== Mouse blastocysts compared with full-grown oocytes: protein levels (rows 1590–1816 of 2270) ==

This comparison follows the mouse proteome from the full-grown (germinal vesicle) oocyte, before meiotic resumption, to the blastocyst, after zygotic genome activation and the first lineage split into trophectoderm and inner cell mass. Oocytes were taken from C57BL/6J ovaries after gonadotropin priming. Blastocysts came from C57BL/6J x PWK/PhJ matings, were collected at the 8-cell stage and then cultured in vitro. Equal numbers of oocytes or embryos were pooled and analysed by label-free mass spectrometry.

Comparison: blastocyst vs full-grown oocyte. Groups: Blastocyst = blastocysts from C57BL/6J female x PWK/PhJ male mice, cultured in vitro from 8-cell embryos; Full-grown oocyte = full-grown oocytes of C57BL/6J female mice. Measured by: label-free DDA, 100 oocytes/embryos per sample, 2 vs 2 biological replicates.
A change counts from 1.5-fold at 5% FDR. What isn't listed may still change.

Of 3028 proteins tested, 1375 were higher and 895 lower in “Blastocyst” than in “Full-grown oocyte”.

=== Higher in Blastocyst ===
Eif3g (Eukaryotic translation initiation factor 3 subunit G): 2.6-fold; Mrps22 (Small ribosomal subunit protein mS22): 2.6-fold; Eif5b (Eukaryotic translation initiation factor 5B): 2.6-fold; Mpc2 (Mitochondrial pyruvate carrier 2): 2.6-fold; Bcas2 (Pre-mRNA-splicing factor SPF27): 2.6-fold; Tomm40 (Mitochondrial import receptor subunit TOM40 homolog): 2.6-fold; Eif2s2 (Eukaryotic translation initiation factor 2 subunit 2): 2.6-fold; Eif3i (Eukaryotic translation initiation factor 3 subunit I): 2.6-fold; Enpep (Glutamyl aminopeptidase): 2.6-fold; Atad3a (ATPase family AAA domain-containing protein 3A): 2.6-fold; Elp1 (Elongator complex protein 1): 2.6-fold; Sh3bgrl2 (SH3 domain-binding glutamic acid-rich-like protein 2): 2.6-fold; Acad9 (Complex I assembly factor ACAD9, mitochondrial): 2.5-fold; Fdps (Farnesyl pyrophosphate synthase): 2.5-fold; Myl12b/Myl9 (Myosin regulatory light chain 12B): 2.5-fold.
Rps15a (Small ribosomal subunit protein uS8): 2.5-fold; Arhgap1 (Rho GTPase-activating protein 1): 2.5-fold; Exosc8 (Exosome complex component RRP43): 2.5-fold; Igf2r (Cation-independent mannose-6-phosphate receptor): 2.5-fold; Mat2a (S-adenosylmethionine synthase isoform type-2): 2.5-fold; Farsa (Phenylalanine--tRNA ligase alpha subunit): 2.5-fold; Cd2ap (CD2-associated protein): 2.5-fold; Srrm2 (Serine/arginine repetitive matrix protein 2): 2.5-fold; Pfas (Phosphoribosylformylglycinamidine synthase): 2.5-fold; Pold1 (DNA polymerase delta catalytic subunit): 2.5-fold; M6pr (Cation-dependent mannose-6-phosphate receptor): 2.5-fold; Rae1 (mRNA export factor): 2.5-fold; Naa15 (N-alpha-acetyltransferase 15, NatA auxiliary subunit): 2.5-fold; Cacybp (Calcyclin-binding protein): 2.5-fold; Cxadr (Coxsackievirus and adenovirus receptor homolog): 2.5-fold.
Lrrc59 (Leucine-rich repeat-containing protein 59): 2.5-fold; Flot2 (Flotillin-2): 2.5-fold; Aurka (Aurora kinase A): 2.5-fold; Snd1 (Staphylococcal nuclease domain-containing protein 1): 2.5-fold; Sptbn1 (Spectrin beta chain, non-erythrocytic 1): 2.4-fold; Ogt (UDP-N-acetylglucosamine--peptide N-acetylglucosaminyltransferase 110 kDa subunit): 2.4-fold; Cnn3 (Calponin-3): 2.4-fold; Rfc2 (Replication factor C subunit 2): 2.4-fold; Grpel1 (GrpE protein homolog 1, mitochondrial): 2.4-fold; Nudcd2 (NudC domain-containing protein 2): 2.4-fold; Eef1g (Elongation factor 1-gamma): 2.4-fold; Csnk2b (Casein kinase II subunit beta): 2.4-fold; Mtpap (Poly(A) RNA polymerase, mitochondrial): 2.4-fold; Dcps (m7GpppX diphosphatase): 2.4-fold; Idi1 (Isopentenyl-diphosphate Delta-isomerase 1): 2.4-fold.
Trnt1 (CCA tRNA nucleotidyltransferase 1, mitochondrial): 2.4-fold; Ubap2l (Ubiquitin-associated protein 2-like): 2.4-fold; Sucla2 (Succinate--CoA ligase [ADP-forming] subunit beta, mitochondrial): 2.4-fold; Csnk2a1 (Casein kinase II subunit alpha): 2.4-fold; Abcf1 (ATP-binding cassette sub-family F member 1): 2.4-fold; Ptgr1 (Prostaglandin reductase 1): 2.4-fold; Xpnpep3 (Xaa-Pro aminopeptidase 3): 2.4-fold; Rps27 (Small ribosomal subunit protein eS27): 2.4-fold; Pdap1 (28 kDa heat- and acid-stable phosphoprotein): 2.4-fold; Acads (Short-chain specific acyl-CoA dehydrogenase, mitochondrial): 2.4-fold; Syncrip (Heterogeneous nuclear ribonucleoprotein Q): 2.4-fold; Ube4b (Ubiquitin conjugation factor E4 B): 2.4-fold; Pitpnb (Phosphatidylinositol transfer protein beta isoform): 2.4-fold; Dnpep (Aspartyl aminopeptidase): 2.4-fold; Lrrc40 (Leucine-rich repeat-containing protein 40): 2.3-fold.
Srprb (Signal recognition particle receptor subunit beta): 2.3-fold; Apoe (Apolipoprotein E): 2.3-fold; C1qbp (Complement component 1 Q subcomponent-binding protein, mitochondrial): 2.3-fold; Faf2 (FAS-associated factor 2): 2.3-fold; Mrps17 (Small ribosomal subunit protein uS17m): 2.3-fold; Blvra (Biliverdin reductase A): 2.3-fold; Eif3l (Eukaryotic translation initiation factor 3 subunit L): 2.3-fold; Kpna3 (Importin subunit alpha-4): 2.3-fold; Hint2 (Adenosine 5'-monophosphoramidase HINT2): 2.3-fold; Snx6 (Sorting nexin-6): 2.3-fold; Timm50 (Mitochondrial import inner membrane translocase subunit TIM50): 2.3-fold; Nup62 (Nuclear pore glycoprotein p62): 2.3-fold; Commd3 (COMM domain-containing protein 3): 2.3-fold; Gcn1 (Stalled ribosome sensor GCN1): 2.3-fold; Slc25a5 (ADP/ATP translocase 2): 2.3-fold.
Vcl (Vinculin): 2.3-fold.

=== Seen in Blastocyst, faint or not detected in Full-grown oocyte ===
Kri1 (Protein KRI1 homolog): 2/2 replicates; Ifi30 (Gamma-interferon-inducible lysosomal thiol reductase): 2/2 replicates; Nagk (N-acetyl-D-glucosamine kinase): 2/2 replicates; Rbm42 (RNA-binding protein 42): 2/2 replicates; Slc37a2 (Glucose-6-phosphate exchanger SLC37A2): 2/2 replicates; Flvcr2 (Choline/ethanolamine transporter FLVCR2): 2/2 replicates; Ptges (Prostaglandin E synthase): 2/2 replicates; Fam136a (Protein FAM136A): 2/2 replicates; Mrpl40 (Large ribosomal subunit protein mL40): 2/2 replicates; Gata6 (Transcription factor GATA-6): 2/2 replicates; Pum1 (Pumilio homolog 1): 2/2 replicates; Smyd5 (Protein-lysine N-trimethyltransferase SMYD5): 2/2 replicates; Rad50 (DNA repair protein RAD50): 2/2 replicates; Pxn (Paxillin): 2/2 replicates; Scaf8 (SR-related and CTD-associated factor 8): 2/2 replicates; Garem1 (GRB2-associated and regulator of MAPK protein): 2/2 replicates; Nelfb (Negative elongation factor B): 2/2 replicates; Gtf2e2 (General transcription factor IIE subunit 2): 2/2 replicates; Eomes (Eomesodermin homolog): 2/2 replicates; Wipf1 (WAS/WASL-interacting protein family member 1): 2/2 replicates.
Cdk7 (Cyclin-dependent kinase 7): 2/2 replicates; Hdgfl2 (Hepatoma-derived growth factor-related protein 2): 2/2 replicates; Incenp (Inner centromere protein): 2/2 replicates; Mrpl15 (Large ribosomal subunit protein uL15m): 2/2 replicates; Nelfe (Negative elongation factor E): 2/2 replicates; Nck2 (Cytoplasmic protein NCK2): 2/2 replicates; Tut1 (Speckle targeted PIP5K1A-regulated poly(A) polymerase): 2/2 replicates; Cth (Cystathionine gamma-lyase): 2/2 replicates; Prorsd1 (Prolyl-tRNA synthetase associated domain-containing protein 1): 2/2 replicates; Sptlc2 (Serine palmitoyltransferase 2): 2/2 replicates; Usf1 (Upstream stimulatory factor 1): 2/2 replicates; Mrpl23 (Large ribosomal subunit protein uL23m): 2/2 replicates; Ccnb1 (G2/mitotic-specific cyclin-B1): 2/2 replicates; Irf2bp1 (Interferon regulatory factor 2-binding protein 1): 2/2 replicates; Pogz (Pogo transposable element with ZNF domain): 2/2 replicates; Utf1 (Undifferentiated embryonic cell transcription factor 1): 2/2 replicates; Nob1 (RNA-binding protein NOB1): 2/2 replicates; Satb1 (DNA-binding protein SATB1): 2/2 replicates; Sde2 (Splicing regulator SDE2): 2/2 replicates; Znf593 (Zinc finger protein 593): 2/2 replicates.
Pcyt1a (Choline-phosphate cytidylyltransferase A): 2/2 replicates; Mrpl14 (Large ribosomal subunit protein uL14m): 2/2 replicates; Efnb2 (Ephrin-B2): 2/2 replicates; Mrps10 (Small ribosomal subunit protein uS10m): 2/2 replicates; Esf1 (ESF1 homolog): 2/2 replicates; Ints4 (Integrator complex subunit 4): 2/2 replicates; Fblim1 (Filamin-binding LIM protein 1): 2/2 replicates; Wdr74 (WD repeat-containing protein 74): 2/2 replicates; Bcl2l14 (Apoptosis facilitator Bcl-2-like protein 14): 2/2 replicates; Vill (Villin-like protein): 2/2 replicates; Tle4/Tle1 (Transducin-like enhancer protein 4): 2/2 replicates; Tacstd2 (Tumor-associated calcium signal transducer 2): 2/2 replicates; Rrp1b (Ribosomal RNA processing protein 1 homolog B): 2/2 replicates; Gca (Grancalcin): 2/2 replicates; Nmd3 (60S ribosomal export protein NMD3): 2/2 replicates; Mrpl9 (Large ribosomal subunit protein bL9m): 2/2 replicates; Rmc1 (Regulator of MON1-CCZ1 complex): 2/2 replicates; Rbm22 (Pre-mRNA-splicing factor RBM22): 2/2 replicates; Tp53bp1 (TP53-binding protein 1): 2/2 replicates; Tfip11 (Tuftelin-interacting protein 11): 2/2 replicates.
Nop16 (Nucleolar protein 16): 2/2 replicates; Imp4 (U3 small nucleolar ribonucleoprotein protein IMP4): 2/2 replicates; Meaf6 (Chromatin modification-related protein MEAF6): 2/2 replicates; Cpt1a (Carnitine O-palmitoyltransferase 1, liver isoform): 2/2 replicates; Noc4l (Nucleolar complex protein 4 homolog): 2/2 replicates; Gtf2i (General transcription factor II-I): 2/2 replicates; Gata3 (Trans-acting T-cell-specific transcription factor GATA-3): 2/2 replicates; Mrps28 (Small ribosomal subunit protein bS1m): 2/2 replicates; Enpp1 (Ectonucleotide pyrophosphatase/phosphodiesterase family member 1): 2/2 replicates; Polr1e (DNA-directed RNA polymerase I subunit RPA49): 2/2 replicates; Ints7 (Integrator complex subunit 7): 2/2 replicates; Mrps15 (Small ribosomal subunit protein uS15m): 2/2 replicates; Amt (Aminomethyltransferase, mitochondrial): 2/2 replicates; Zmiz1 (Zinc finger MIZ domain-containing protein 1): 2/2 replicates; Cat (Catalase): 2/2 replicates; Sdad1 (Protein SDA1 homolog): 2/2 replicates.

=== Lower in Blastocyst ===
Ndc1 (Nucleoporin NDC1): 2.4-fold; Rab1a (Ras-related protein Rab-1A): 2.4-fold; Espl1 (Separin): 2.4-fold; Pgk1 (Phosphoglycerate kinase 1): 2.4-fold; Cnot11 (CCR4-NOT transcription complex subunit 11): 2.4-fold; Fam177a1 (Protein FAM177A1): 2.4-fold; Aaas (Aladin): 2.4-fold; Jpt1 (Jupiter microtubule associated homolog 1): 2.4-fold; Bpnt1 (3'(2'),5'-bisphosphate nucleotidase 1): 2.4-fold; Eps15 (Epidermal growth factor receptor substrate 15): 2.4-fold; Pgm1 (Phosphoglucomutase-1): 2.4-fold; Cyb5r3 (NADH-cytochrome b5 reductase 3): 2.4-fold; Pex6 (Peroxisomal ATPase PEX6): 2.4-fold; Tmem14c (Transmembrane protein 14C): 2.4-fold; Fis1 (Mitochondrial fission 1 protein): 2.4-fold; Pfdn2 (Prefoldin subunit 2): 2.4-fold; Fxr2 (RNA-binding protein FXR2): 2.4-fold; Grhpr (Glyoxylate reductase/hydroxypyruvate reductase): 2.4-fold; Atp6v1c1 (V-type proton ATPase subunit C 1): 2.4-fold; Pcca (Propionyl-CoA carboxylase alpha chain, mitochondrial): 2.4-fold; Atp6v0a1 (V-type proton ATPase 116 kDa subunit a 1): 2.4-fold; Faah (Fatty-acid amide hydrolase 1): 2.4-fold; Sfr1 (Swi5-dependent recombination DNA repair protein 1 homolog): 2.4-fold; Fam162a (Protein FAM162A): 2.4-fold; Gstp1 (Glutathione S-transferase P 1): 2.3-fold.
Cyb5b (Cytochrome b5 type B): 2.3-fold; Esyt1 (Extended synaptotagmin-1): 2.3-fold; Pisd (Phosphatidylserine decarboxylase proenzyme, mitochondrial): 2.3-fold; Arih1 (E3 ubiquitin-protein ligase ARIH1): 2.3-fold; Mlycd (Malonyl-CoA decarboxylase, mitochondrial): 2.3-fold; Alg2 (Alpha-1,3/1,6-mannosyltransferase ALG2): 2.3-fold; Fabp5 (Fatty acid-binding protein 5): 2.3-fold; Ppp5c (Serine/threonine-protein phosphatase 5): 2.3-fold; Lipt2 (Octanoyl-[acyl-carrier-protein]:protein N-octanoyltransferase LIPT2, mitochondrial): 2.3-fold; Calu (Calumenin): 2.3-fold; Ppp4r1 (Serine/threonine-protein phosphatase 4 regulatory subunit 1): 2.3-fold; Synj2bp (Synaptojanin-2-binding protein): 2.3-fold; Gga3 (ADP-ribosylation factor-binding protein GGA3): 2.3-fold; Blmh (Bleomycin hydrolase): 2.3-fold; Wwc2 (Protein WWC2): 2.3-fold; Edc4 (Enhancer of mRNA-decapping protein 4): 2.3-fold; Scamp1 (Secretory carrier-associated membrane protein 1): 2.3-fold; Thop1 (Thimet oligopeptidase): 2.3-fold; Prkcsh (Glucosidase 2 subunit beta): 2.3-fold; Arcn1 (Coatomer subunit delta): 2.3-fold; Ptrhd1 (Putative peptidyl-tRNA hydrolase PTRHD1): 2.3-fold; Dync1li1 (Cytoplasmic dynein 1 light intermediate chain 1): 2.3-fold; Rint1 (RAD50-interacting protein 1): 2.3-fold; Pc (Pyruvate carboxylase, mitochondrial): 2.3-fold; Acp1 (Low molecular weight phosphotyrosine protein phosphatase): 2.3-fold.
Mon2 (Protein MON2 homolog): 2.3-fold; Mindy1 (Ubiquitin carboxyl-terminal hydrolase MINDY-1): 2.2-fold; Dynlt1 (Dynein light chain Tctex-type 1): 2.2-fold; Mtr (Methionine synthase): 2.2-fold; Hdhd2 (Haloacid dehalogenase-like hydrolase domain-containing protein 2): 2.2-fold; Dstn (Destrin): 2.2-fold; Arhgdia (Rho GDP-dissociation inhibitor 1): 2.2-fold; Czib (CXXC motif containing zinc binding protein): 2.2-fold; Fkbp1a (Peptidyl-prolyl cis-trans isomerase FKBP1A): 2.2-fold; Canx (Calnexin): 2.2-fold; Gsr (Glutathione reductase, mitochondrial): 2.2-fold; Glrx5 (Glutaredoxin-related protein 5, mitochondrial): 2.2-fold; Sacm1l (Phosphatidylinositol-3-phosphatase SAC1): 2.2-fold; Fam98a (Protein FAM98A): 2.2-fold; Diaph1 (Protein diaphanous homolog 1): 2.2-fold; Tmed9 (Transmembrane emp24 domain-containing protein 9): 2.2-fold; Manf (Mesencephalic astrocyte-derived neurotrophic factor): 2.2-fold; Dync1i2 (Cytoplasmic dynein 1 intermediate chain 2): 2.2-fold; Pgp (Glycerol-3-phosphate phosphatase): 2.2-fold; Tfb1m (Dimethyladenosine transferase 1, mitochondrial): 2.2-fold; Txlng (Gamma-taxilin): 2.2-fold; Nif3l1 (NIF3-like protein 1): 2.2-fold; Stub1 (E3 ubiquitin-protein ligase CHIP): 2.2-fold; Gtse1 (G2 and S phase-expressed protein 1): 2.2-fold; Acaa1a (3-ketoacyl-CoA thiolase A, peroxisomal): 2.2-fold.